**Slk (STE20-like serine/threonine-protein kinase) in Mus musculus (entries 1 to 195 of 391)**

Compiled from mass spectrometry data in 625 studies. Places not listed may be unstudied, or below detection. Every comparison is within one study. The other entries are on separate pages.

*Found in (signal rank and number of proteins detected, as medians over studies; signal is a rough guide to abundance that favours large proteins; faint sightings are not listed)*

  γδT17 cells	rank 41 of 6100 (1 study)
  liver sinusoidal endothelial cells	rank 190 of 6500 (1 study)
  MH22a cells	rank 210 of 6300 (1 study)
  NSC-34 cells	rank 300 of 6300 (1 study)
  ML-1 cells	rank 340 of 7000 (1 study)
  B16 cells	rank 320 of 5600 (1 study)
  femur	rank 350 of 6200 (1 study)
  Th17 cells	rank 420 of 6000 (1 study)
  forearm bone	rank 460 of 6400 (1 study)
  liver endothelial cells	rank 370 of 4100 (1 study)
  LLC cells	rank 430 of 5500 (1 study)
  pelvis	rank 460 of 6100 (1 study)
  embryo head	rank 540 of 7400 (1 study)
  N9 microglia	rank 520 of 6300 (1 study)
  glomerular endothelial cells	rank 440 of 4000 (1 study)
  peritoneal mast cells	rank 500 of 4700 (1 study)
  blood progenitor cells	rank 670 of 8300 (1 study)
  skin fibroblasts	rank 560 of 5400 (1 study)
  thalamus	rank 710 of 8800 (1 study)
  induced regulatory T cells	rank 470 of 3800 (1 study)
  bone marrow monocytes	rank 500 of 4100 (1 study)
  bone marrow neutrophils	rank 500 of 4000 (3 studies, 410 to 1200)
  B16-F10 cells	rank 690 of 7400 (1 study)
  gastric epithelial cells	rank 540 of 4400 (1 study)
  spermatocytes	rank 690 of 7000 (1 study)
  pancreatic cancer cells	rank 700 of 7100 (1 study)
  forebrain	rank 720 of 7600 (1 study)
  spinal cord macrophages	rank 760 of 8400 (1 study)
  Ba/F3 cells	rank 580 of 4900 (3 studies, 540 to 600)
  MutuDC cells	rank 700 of 6400 (1 study)
  lymph node T cells	rank 720 of 7000 (1 study)
  nucleus pulposus	rank 570 of 4300 (1 study)
  glomeruli	rank 900 of 9700 (1 study)
  colon epithelial cells	rank 690 of 5800 (4 studies, 510 to 2100)
  NIH-3T3 cells	rank 640 of 4900 (7 studies, 250 to 1200)
  cortical astrocytes	rank 750 of 6500 (1 study)
  calvaria	rank 630 of 4600 (1 study)
  KPK cells	rank 570 of 3700 (1 study)
  lung tumor-derived cells	rank 410 of 1800 (1 study)
  cardiac endothelial cells	rank 460 of 2100 (1 study)
  diaphragm	rank 780 of 6100 (1 study)
  bEnd.3 cells	rank 750 of 5300 (2 studies, 510 to 990)
  Hoxb8-FL cells	rank 530 of 2600 (1 study)
  bone marrow inflammatory monocytes	rank 880 of 6700 (1 study)
  mast cells	rank 880 of 6600 (1 study)
  synovial fluid	rank 490 of 2000 (1 study)
  heart left ventricle	rank 750 of 4600 (4 studies, 570 to 1100)
  pancreas	rank 930 of 7000 (3 studies, 300 to 3000)
  alveolar macrophages	rank 710 of 4000 (1 study)
  peritoneal exudate cells	rank 770 of 4700 (1 study)
  AML12 cells	rank 740 of 4100 (3 studies, 710 to 1300)
  kidney glomerulus	rank 1100 of 8800 (1 study)
  cancer-associated fibroblasts	rank 870 of 5500 (1 study)
  BMA3.1A7 cells	rank 880 of 5500 (1 study)
  Th2 cells	rank 1000 of 7200 (2 studies, 910 to 1200)
  AML cells	rank 920 of 5600 (1 study)
  E0771 cells	rank 960 of 6000 (1 study)
  pancreatic cancer organoids	rank 900 of 5100 (1 study)
  prefrontal cortex	rank 950 of 5600 (4 studies, 710 to 1300)
  lineage-negative bone marrow cells	rank 810 of 4000 (1 study)
  spinal cord neural stem cells	rank 950 of 5400 (1 study)
  BV-2 cells	rank 1000 of 6000 (5 studies, 930 to 1200)
  immortalized bone marrow-derived macrophages	rank 870 of 4400 (5 studies, 790 to 1200)
  iKras PDAC cells	rank 950 of 5100 (1 study)
  RAW264.7 cells	rank 920 of 4900 (5 studies, 540 to 1300)
  osteoclasts	rank 780 of 3400 (1 study)
  lung adenocarcinoma cells	rank 1000 of 5500 (1 study)
  activated CD4+ T cells	rank 950 of 4600 (2 studies, 930 to 960)
  CGR8 cells	rank 1100 of 6000 (1 study)
  naive CD4+ T cells	rank 910 of 4200 (2 studies, 870 to 950)
  intestinal crypts	rank 910 of 4100 (1 study)
  preCFU-E bone marrow progenitors	rank 960 of 4400 (1 study)
  striatum	rank 1100 of 5400 (8 studies, middle half 910 to 1800)
  abscess interface (Mus musculus with Staphylococcus aureus)	rank 680 of 2200 (1 study)
  kidney abscess (Mus musculus with Staphylococcus aureus)	rank 670 of 2100 (1 study)
  preMegE bone marrow progenitors	rank 960 of 4200 (1 study)
  muscle satellite cells	rank 770 of 2700 (1 study)
  blood basophils	rank 900 of 3700 (1 study)
  lung neutrophils	rank 960 of 4000 (2 studies, 850 to 1100)
  RIL-175 cells	rank 660 of 1900 (1 study)
  fibroblasts	rank 1200 of 6400 (2 studies, 930 to 1500)
  CLU177 cells	rank 980 of 4100 (1 study)
  Pfa1 cells	rank 980 of 4100 (1 study)
  cytotoxic T cells	rank 1200 of 6600 (5 studies, 1200 to 1400)
  CT26 cells	rank 730 of 2100 (1 study)
  cultured hippocampal neurons	rank 1100 of 4400 (1 study)
  C2C12 cells	rank 1200 of 6100 (2 studies, 780 to 1700)
  small cell lung cancer cells	rank 1200 of 5700 (1 study)
  preosteoclasts	rank 1200 of 5600 (1 study)
  spermatogonia	rank 1300 of 5900 (2 studies, 1200 to 1300)
  MPC3 cells	rank 840 of 2500 (1 study)
  immortalized macrophages	rank 980 of 3400 (2 studies, 880 to 1100)
  tenocytes	rank 1300 of 6200 (1 study)
  LM3 cells	rank 1300 of 5800 (1 study)
  lung	rank 1200 of 5000 (19 studies, middle half 920 to 1400)
  spleen	rank 1400 of 6600 (11 studies, middle half 930 to 2000)
  lung fibroblasts	rank 1500 of 7100 (1 study)
  bone marrow-derived macrophages	rank 1200 of 5100 (11 studies, middle half 700 to 1300)
  leukemia stem cells	rank 1400 of 6100 (2 studies, 830 to 1900)
  bone marrow	rank 1200 of 4400 (4 studies, 660 to 1500)
  posterior presomitic mesoderm	rank 1500 of 7400 (1 study)
  head	rank 1400 of 5800 (1 study)
  mammary tumor cells	rank 940 of 2700 (1 study)
  right ventricle	rank 1300 of 4900 (3 studies, 1100 to 1600)
  activated splenocytes	rank 1300 of 5000 (1 study)
  embryonic fibroblasts	rank 1400 of 5500 (23 studies, middle half 820 to 2000)
  T cells	rank 1500 of 6100 (3 studies, 1300 to 2100)
  natural killer cells	rank 1300 of 4600 (2 studies, 860 to 1700)
  naive CD8+ T cells	rank 1300 of 4700 (2 studies, 1100 to 1500)
  macrophages	rank 1400 of 5500 (2 studies, 1200 to 1600)
  hepatocytes	rank 1400 of 5400 (2 studies, 540 to 2300)
  stomach	rank 1700 of 7700 (3 studies, 1400 to 1800)
  pericytes	rank 1400 of 5000 (1 study)
  C2C12 myoblasts	rank 800 of 1700 (1 study)
  anterior presomitic mesoderm	rank 1700 of 7500 (1 study)
  midbrain	rank 1400 of 5100 (1 study)
  cerebral cortex	rank 1500 of 5600 (12 studies, middle half 1300 to 2200)
  right atrium	rank 1500 of 5500 (2 studies, 1300 to 1600)
  IMG microglial cells	rank 1700 of 7700 (2 studies, 1600 to 1900)
  olfactory bulb	rank 1400 of 5200 (2 studies, 1200 to 1700)
  colon epithelium (Mus musculus with Citrobacter rodentium)	rank 1600 of 6300 (1 study)
  mini-oocytes	rank 1500 of 6000 (1 study)
  mIMCD-3 cells	rank 1400 of 5100 (2 studies, 1200 to 1600)
  brain endothelial cells	rank 1300 of 4300 (5 studies, 1100 to 1800)
  lung tumor	rank 1400 of 5000 (2 studies, 1200 to 1700)
  fetal liver HSPCs	rank 1200 of 3800 (1 study)
  somites	rank 1800 of 7500 (1 study)
  left atrium	rank 1500 of 5300 (2 studies, 1400 to 1600)
  reticulocytes	rank 910 of 2000 (1 study)
  peritoneal macrophages	rank 1700 of 6800 (1 study)
  podocytes	rank 1500 of 5500 (2 studies, 810 to 2200)
  cerebellum	rank 1500 of 5500 (9 studies, middle half 1400 to 2100)
  gonadal white adipocytes	rank 1800 of 7600 (1 study)
  hippocampal neurons	rank 1800 of 7300 (2 studies, 670 to 2900)
  B cells	rank 1700 of 6800 (2 studies, 750 to 2700)
  brain	rank 1500 of 5000 (40 studies, middle half 870 to 1800)
  kidney cortex	rank 900 of 1800 (1 study)
  hippocampus	rank 1400 of 4400 (36 studies, middle half 1100 to 1900)
  cardiomyocytes	rank 1600 of 5800 (2 studies, 940 to 2300)
  J774A.1 cells	rank 1700 of 5900 (1 study)
  glomerulus	rank 1400 of 4200 (5 studies, 1100 to 1600)
  mesangial cells	rank 1300 of 3500 (1 study)
  left ventricle	rank 1500 of 4800 (5 studies, 1000 to 2100)
  hematopoietic progenitor cells	rank 1800 of 6600 (1 study)
  colonic mucus	rank 850 of 1500 (1 study)
  intestine	rank 1900 of 7600 (3 studies, 820 to 2500)
  intestinal organoids	rank 1500 of 4600 (3 studies, 1300 to 3100)
  thymus	rank 2000 of 7800 (3 studies, 1100 to 3300)
  distal colon	rank 1700 of 6000 (1 study)
  Hoxb8-derived macrophages	rank 1600 of 5100 (2 studies, 1300 to 2000)
  proximal colon	rank 1700 of 5900 (1 study)
  heart	rank 1500 of 4200 (25 studies, middle half 1000 to 2200)
  KP-1 cells	rank 1400 of 3600 (1 study)
  dorsal root ganglion	rank 2100 of 7900 (3 studies, 1100 to 3200)
  colon (Mus musculus with Citrobacter rodentium)	rank 1600 of 4700 (1 study)
  aortic arch	rank 970 of 1700 (1 study)
  frontal cortex	rank 1800 of 5400 (2 studies, 1700 to 1800)
  thoracic aorta	rank 2100 of 7900 (1 study)
  sciatic nerve	rank 1900 of 6400 (5 studies, 910 to 2400)
  paw skin	rank 2000 of 6900 (2 studies, 1800 to 2200)
  RAW264.7 cells (Mus musculus with Streptococcus suis)	rank 1300 of 2800 (1 study)
  cultured microglia	rank 2000 of 7000 (1 study)
  kidney medullary cells	rank 1600 of 4200 (1 study)
  hepatoma cells	rank 2300 of 8600 (1 study)
  CD8+ T cells	rank 2000 of 6600 (12 studies, middle half 1700 to 2500)
  large intestine	rank 2100 of 7300 (1 study)
  Hoxb8 progenitor cells	rank 1700 of 4800 (1 study)
  muscle	rank 1500 of 3500 (1 study)
  ileum	rank 2000 of 6100 (1 study)
  Hoxb8-derived neutrophils	rank 1600 of 3900 (1 study)
  oocytes	rank 1800 of 4700 (2 studies, 1000 to 2500)
  blood myeloid cells	rank 2000 of 6000 (1 study)
  C2C12 myotubes	rank 1600 of 3700 (4 studies, 390 to 3200)
  Purkinje cells	rank 1300 of 2600 (1 study)
  cortical GFP-negative cells	rank 1600 of 3900 (2 studies, 450 to 2800)
  cecum	rank 1700 of 4200 (1 study)
  Hepa 1-6 cells	rank 2300 of 7800 (1 study)
  neuroblastoma tumor	rank 2400 of 8200 (2 studies, 2300 to 2500)
  full-grown oocytes	rank 1700 of 4200 (1 study)
  muscle stem cells	rank 2100 of 5900 (2 studies, 1500 to 2600)
  cortex	rank 1300 of 2500 (2 studies, 440 to 2200)
  visceral adipose tissue	rank 2100 of 6300 (2 studies, 2000 to 2300)
  bone marrow-derived macrophages (Mus musculus with Mycobacterium avium)	rank 1300 of 2100 (1 study)
  testis	rank 2200 of 6600 (6 studies, 440 to 2500)
  astrocytes	rank 2300 of 6800 (2 studies, 1700 to 2800)
  bone marrow-derived dendritic cells	rank 1500 of 2900 (2 studies, 1200 to 1700)
  pluripotent stem cells	rank 2300 of 7000 (1 study)
  nucleus accumbens	rank 1600 of 3600 (2 studies, 1300 to 2000)
  cardiac outflow tract	rank 2200 of 6200 (1 study)
  medial prefrontal cortex	rank 1400 of 2400 (1 study)
  spinal cord	rank 2000 of 5300 (2 studies, 1700 to 2400)
  soleus muscle	rank 1900 of 4800 (5 studies, 1400 to 2300)
  small intestine	rank 2200 of 6000 (2 studies, 2100 to 2300)
  pancreatic islets	rank 2200 of 5900 (5 studies, 1400 to 3400)
  kidney	rank 2200 of 5800 (20 studies, middle half 1700 to 2600)